Phosphoinositide 3-kinase regulatory subunit 4 (PIK3R4), Homo sapiens [Q99570] (entries 1 to 201 of 603)

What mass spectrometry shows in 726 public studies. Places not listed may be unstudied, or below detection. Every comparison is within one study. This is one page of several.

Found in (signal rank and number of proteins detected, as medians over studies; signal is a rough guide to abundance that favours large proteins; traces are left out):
• cardiac organoids: #470 of 6600 (1 study)
• MDA-MB-231-LM2 cells: #480 of 5600 (1 study)
• OCI-Ly1 cells: #780 of 7900 (1 study)
• SK-BR-3 cells: #730 of 5600 (1 study)
• JJN-3 cells: #960 of 8400 (1 study)
• patient-derived glioblastoma cells: #670 of 4100 (1 study)
• LM2 cells: #940 of 7400 (1 study)
• MEL202 R625G-DEG cells: #1000 of 7900 (1 study)
• cultured breast cell line: #1000 of 6900 (1 study)
• low-grade serous ovarian cancer cells: #700 of 3400 (1 study)
• HEK293 Flp-In cells: #1100 of 8400 (1 study)
• mature monocyte-derived dendritic cells: #760 of 3800 (1 study)
• monocyte-derived mature dendritic cells (Homo sapiens with Human alphaherpesvirus 2): #770 of 3900 (1 study)
• monocyte-derived mature dendritic cells: #810 of 3900 (1 study)
• monocyte-derived mature dendritic cells (Homo sapiens with Human alphaherpesvirus 1): #870 of 3900 (1 study)
• mature monocyte-derived dendritic cells (Homo sapiens with human herpesvirus 1): #860 of 3800 (1 study)
• mature monocyte-derived dendritic cells (Homo sapiens with human herpesvirus 2): #880 of 3800 (1 study)
• prefrontal cortex: #1300 of 8500 (1 study)
• NCI-H929 cells: #1300 of 8500 (1 study)
• TEX cells: #1200 of 6800 (1 study)
• D283 Med cells: #1500 of 9600 (1 study)
• HCCLM3 cells: #1200 of 5800 (1 study)
• COR-L24 cells: #1500 of 8500 (1 study)
• SK-MEL-28 cells: #1800 of 11000 (1 study)
• LX-2 cells: #1500 of 7300 (2 studies, 1300 to 1600)
• lentoid bodies: #1600 of 8700 (1 study)
• DKFZ-BT66 cells: #1300 of 5700 (1 study)
• white matter: #1500 of 6900 (1 study)
• 1321N1 cells: #1900 of 11000 (1 study)
• DKFZ-BT40 cells: #1400 of 5600 (1 study)
• NALM-6 cells: #1600 of 8100 (1 study)
• MNT-1 cells: #1400 of 5800 (2 studies, 1100 to 1700)
• GSC456 glioblastoma stem cells: #1600 of 7000 (1 study)
• iPSC-derived neuronal cells: #1700 of 7600 (1 study)
• THP-1 macrophages (Homo sapiens with Vaccinia virus): #1600 of 7200 (1 study)
• cervical squamous cell carcinoma cells: #1600 of 6300 (1 study)
• MRC-5 cells: #1500 of 5900 (1 study)
• MRC-5 cells (Homo sapiens with Simian adenovirus Y25 with Severe acute respiratory syndrome coronavirus 2): #1500 of 5900 (1 study)
• A375R cells: #1500 of 5600 (1 study)
• OVCAR-8 cells: #1600 of 6300 (2 studies, 1400 to 1800)
• Panc 10.05 cells: #1500 of 5500 (1 study)
• soleus muscle: #1600 of 5800 (1 study)
• HEK293T cells (Homo sapiens with Severe acute respiratory syndrome coronavirus 2): #1500 of 5200 (1 study)
• TIG-3 cells: #1700 of 6700 (1 study)
• lymphoma cell lines: #2100 of 9100 (1 study)
• dermal microvascular endothelial cells: #1800 of 6700 (2 studies, 1300 to 2300)
• B cells: #1500 of 4900 (2 studies, 1400 to 1700)
• 1BR3-hTERT cells: #1900 of 7400 (1 study)
• KYSE-270 cells: #2100 of 8300 (1 study)
• SCaBER cells: #1700 of 5400 (1 study)
• HT-1080 cells: #2100 of 8200 (3 studies, 1800 to 2700)
• KBM-7 cells: #2000 of 7500 (1 study)
• nasal mucosa: #1400 of 4000 (1 study)
• HMy2.C1R cells: #2000 of 7700 (1 study)
• GP2d cells: #1800 of 6200 (1 study)
• low-density neutrophils: #1300 of 3200 (1 study)
• HL-60 cells: #1700 of 5500 (4 studies, 990 to 2600)
• RC-K8 cells: #2100 of 7800 (1 study)
• K029A cells: #1900 of 6600 (1 study)
• SET-2 cells: #1800 of 5900 (1 study)
• mesenchymal stem cells: #1900 of 6300 (3 studies, 1500 to 2700)
• iPSC-derived midbrain progenitor cells: #1900 of 6700 (1 study)
• VM-Cub-1 cells: #1200 of 2400 (1 study)
• AML blasts: #1800 of 5800 (2 studies, 1700 to 2000)
• 293T cells (Homo sapiens with Severe acute respiratory syndrome coronavirus 2): #2100 of 7600 (1 study)
• placenta barrier model: #2000 of 7000 (1 study)
• intestinal epithelial cell monolayers: #1800 of 5500 (1 study)
• colorectal cancer organoids: #1900 of 6300 (2 studies, 1700 to 2200)
• cholangiocytes: #2100 of 7500 (1 study)
• HFFF-TERT fibroblasts (Homo sapiens with Human betaherpesvirus 5): #2100 of 7000 (2 studies, 2000 to 2100)
• 293T cells: #2100 of 7600 (1 study)
• peripheral blood mononuclear cells: #1900 of 6100 (4 studies, 880 to 3600)
• iPSC-derived microglia: #2000 of 6500 (3 studies, 1800 to 3500)
• BT-549 cells: #2100 of 7000 (3 studies, 2000 to 2100)
• liver sinusoidal endothelial cells: #2100 of 6800 (1 study)
• cultured cancer cells: #2300 of 8300 (1 study)
• visceral adipose tissue: #1200 of 2300 (1 study)
• organotypic epidermis: #2100 of 6700 (1 study)
• Huh7 cells (Homo sapiens with Severe acute respiratory syndrome coronavirus 2): #2200 of 7600 (1 study)
• C1R cells: #1200 of 2200 (1 study)
• A-498 cells: #2200 of 7400 (1 study)
• NCI-H838 cells: #1400 of 3100 (1 study)
• ME-1 cells: #2000 of 5800 (1 study)
• TT cells: #2300 of 8100 (1 study)
• peripheral blood AML blasts: #1900 of 5500 (1 study)
• bone marrow stromal stem cells: #1600 of 3700 (1 study)
• monocytes (Homo sapiens with Zika virus): #1400 of 2800 (1 study)
• GAMG cells: #2200 of 7000 (2 studies, 2000 to 2400)
• peripheral blood leukemia cells: #2000 of 5600 (3 studies, 1800 to 2400)
• HaCaT cells: #2400 of 8400 (3 studies, 1900 to 3200)
• synovial membrane: #2200 of 7000 (1 study)
• EOL-1 cells: #2000 of 5900 (1 study)
• LS180 cells: #2800 of 11000 (1 study)
• ARPE-19 cells: #2400 of 8300 (1 study)
• Merkel cell carcinoma xenograft tumor (Homo sapiens with Mus musculus): #2800 of 11000 (1 study)
• Kasumi-1 cells: #1800 of 4500 (3 studies, 1800 to 2100)
• kidney tubular epithelial cells: #2600 of 9200 (1 study)
• HaCaT cells (Homo sapiens with Human alphaherpesvirus 1): #2000 of 5800 (1 study)
• foreskin fibroblasts: #2300 of 7200 (1 study)
• trophectoderm-like cells: #2500 of 8600 (1 study)
• blood: #1600 of 3400 (1 study)
• embryoid bodies: #2300 of 7200 (1 study)
• HFFF2 cells (Homo sapiens with Human betaherpesvirus 5): #2300 of 6800 (1 study)
• CD34+ bone marrow cells: #1800 of 4100 (1 study)
• temporal cortex: #1900 of 4800 (2 studies, 1600 to 2200)
• SK-OV-3 cells: #1900 of 4800 (1 study)
• CHP-212 cells: #1200 of 1900 (1 study)
• NB4 cells: #2100 of 6000 (1 study)
• SW1710 cells: #1400 of 2500 (1 study)
• chronic lymphocytic leukemia cells: #1700 of 3800 (3 studies, 1500 to 2900)
• lung: #2600 of 8800 (3 studies, 2100 to 3500)
• bladder cancer cell lines: #1900 of 4900 (1 study)
• ML-2 cells: #2100 of 5800 (1 study)
• Mono-Mac-6 cells: #2200 of 6000 (1 study)
• SNU-423 cells: #2300 of 6600 (1 study)
• PL-21 cells: #2100 of 5700 (1 study)
• T47D cells: #2100 of 5600 (5 studies, 410 to 3400)
• Flp-In 293 cells: #2500 of 7700 (1 study)
• A375 cells: #2200 of 6200 (10 studies, middle half 1900 to 2600)
• Hep3B2.1-7 cells: #2300 of 6600 (1 study)
• RKO cells: #2300 of 6500 (6 studies, 1600 to 3300)
• SU.86.86 cells: #2600 of 7900 (1 study)
• HCT116 cells: #2200 of 6100 (22 studies, middle half 2100 to 3200)
• glioma stem cells: #2700 of 8500 (2 studies, 1400 to 3900)
• HFFF-TERT fibroblasts (Homo sapiens with human cytomegalovirus): #2200 of 5800 (1 study)
• naive T cells: #2100 of 5400 (1 study)
• cancer cell lines: #2400 of 6900 (2 studies, 2100 to 2700)
• Huh7 cells (Homo sapiens with MERS coronavirus): #2400 of 6900 (1 study)
• OCI-AML5 cells: #2200 of 5900 (1 study)
• WM239A cells: #2500 of 7200 (1 study)
• SNU-C5 cells (Homo sapiens with Escherichia coli): #2800 of 9100 (1 study)
• MM6 cells: #2300 of 5900 (1 study)
• RT-112 cells: #1500 of 2600 (1 study)
• SD-1 cells: #2200 of 5700 (1 study)
• LS1034 cells: #2600 of 7900 (1 study)
• OCI-AML2 cells: #2100 of 5200 (2 studies, 1900 to 2400)
• MIA PaCa-2 cells: #2300 of 6100 (8 studies, middle half 1800 to 3000)
• HEL92.1.7 cells: #2300 of 5800 (1 study)
• MM.1S cells: #2400 of 6400 (6 studies, 1100 to 4200)
• BxPC-3 cells: #1700 of 3400 (2 studies)
• adipocytes: #1600 of 3000 (1 study)
• macrophages: #1800 of 3600 (2 studies, 1700 to 1900)
• JeKo-1 cells: #2200 of 5500 (1 study)
• HFFF2 cells: #2400 of 6700 (1 study)
• SCC13 cells: #2000 of 4400 (1 study)
• A549 cells (Homo sapiens with Influenza B virus): #2200 of 5300 (1 study)
• MCF7 and T47D cells: #2600 of 7400 (1 study)
• iPSC-derived neural cells: #2700 of 8300 (1 study)
• skin fibroblasts: #2200 of 5100 (4 studies, 99 to 5100)
• PC-3 cells: #2500 of 6900 (7 studies, 1600 to 3800)
• retinal pigment epithelium: #2600 of 7100 (1 study)
• H1299 cells: #2600 of 7300 (3 studies, 2600 to 3100)
• U-87 MG cells: #2700 of 7900 (2 studies, 2300 to 3200)
• Calu-3 cells (Homo sapiens with Severe acute respiratory syndrome coronavirus 2): #2600 of 7400 (4 studies, 1700 to 3400)
• SIG-M5 cells: #2400 of 5800 (1 study)
• vertebra bone marrow: #2300 of 5400 (1 study)
• Ewing sarcoma cells: #2700 of 7300 (1 study)
• PSN1 cells: #2900 of 8900 (1 study)
• embryonic stem cells: #2600 of 7200 (5 studies, 1700 to 4100)
• THP-1 cells: #2400 of 5900 (13 studies, middle half 1900 to 2600)
• UPMD2 cells: #1800 of 3200 (1 study)
• head and neck squamous cell carcinoma tumor: #3000 of 9200 (1 study)
• Jurkat cells: #2600 of 6700 (12 studies, middle half 2100 to 3200)
• THP-1 macrophages: #2200 of 4900 (7 studies, 1600 to 3600)
• SNU-C5 cells: #2800 of 8000 (1 study)
• ovarian clear cell carcinoma cells: #2500 of 6100 (1 study)
• Flp-In T-REx 293 cells: #2900 of 8300 (1 study)
• hTERT RPE-1 cells: #2700 of 7100 (3 studies, 1800 to 3600)
• A549-hACE2 cells (Homo sapiens with Severe acute respiratory syndrome coronavirus 2): #2600 of 6700 (1 study)
• PLB-985 cells: #2500 of 5900 (1 study)
• stem cell-derived cerebral organoids: #2400 of 5600 (1 study)
• OVCAR-3 cells: #3000 of 8700 (2 studies, 2700 to 3200)
• MV4-11 cells: #2600 of 6700 (5 studies, 1600 to 2900)
• T-ALL cells: #2800 of 7500 (1 study)
• MDA-MB-468 cells: #2500 of 6200 (4 studies, 550 to 2700)
• H441 cells: #2800 of 7700 (2 studies, 2800 to 2900)
• U1 cells (Homo sapiens with Human immunodeficiency virus 1): #2600 of 6400 (1 study)
• BT-20 cells: #2900 of 8100 (1 study)
• A549-hACE2 cells: #2700 of 6700 (1 study)
• Huh7 cells (Homo sapiens with SARS coronavirus): #2600 of 6500 (1 study)
• melanoma: #2800 of 7400 (2 studies, 2200 to 3400)
• A549 cells (Homo sapiens with Simian adenovirus Y25 with Severe acute respiratory syndrome coronavirus 2): #2600 of 6400 (1 study)
• articular chondrocytes: #2800 of 7200 (1 study)
• HUVEC: #2800 of 7500 (4 studies, 1900 to 3900)
• urothelial cells (Homo sapiens with BK polyomavirus): #2800 of 7500 (1 study)
• urothelial cells: #2800 of 7500 (1 study)
• OCI-AML3 cells: #2400 of 5200 (2 studies)
• coronary artery smooth muscle cells: #2100 of 4000 (1 study)
• HAP1 cells: #2800 of 7100 (10 studies, middle half 2000 to 3100)
• mesangial cells: #2700 of 6800 (1 study)
• iPSC-derived retinal pigment epithelium: #2900 of 7600 (1 study)
• cancer-associated fibroblasts: #2700 of 6700 (2 studies, 2200 to 3200)
• endothelial colony forming cells: #3000 of 8300 (1 study)
• endothelial cells: #2200 of 4300 (1 study)
• induced neurons: #2700 of 6700 (4 studies, 2200 to 3900)
• fibroblasts: #2800 of 7300 (3 studies, 2500 to 4200)
• fibroblasts (Homo sapiens with Murine respirovirus): #2800 of 7300 (1 study)
• memory T cells: #2500 of 5500 (1 study)
• U251 cells: #2700 of 6600 (2 studies, 2100 to 3400)
• mammary xenograft tumor (Homo sapiens with Mus musculus): #3000 of 8100 (1 study)
• induced pluripotent stem cells: #2900 of 7700 (15 studies, middle half 2200 to 3300)